JEQ12_000984 (T-complex protein 1 subunit gamma), Ovis aries

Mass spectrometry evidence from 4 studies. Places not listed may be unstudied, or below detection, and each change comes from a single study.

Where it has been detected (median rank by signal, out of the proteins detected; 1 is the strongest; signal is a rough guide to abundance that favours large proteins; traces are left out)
- sperm; rank 64 of 580 (1 study)
- liver; rank 400 of 4800 (1 study)
- lymphatic muscle cells; rank 160 of 770 (1 study)

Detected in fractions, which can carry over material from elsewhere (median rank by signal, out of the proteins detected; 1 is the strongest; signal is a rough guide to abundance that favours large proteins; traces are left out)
- amniotic epithelial cells, culture medium; rank 300 of 2400 (1 study)
- amniotic epithelial cells, microvesicle-depleted culture medium; rank 560 of 2100 (1 study)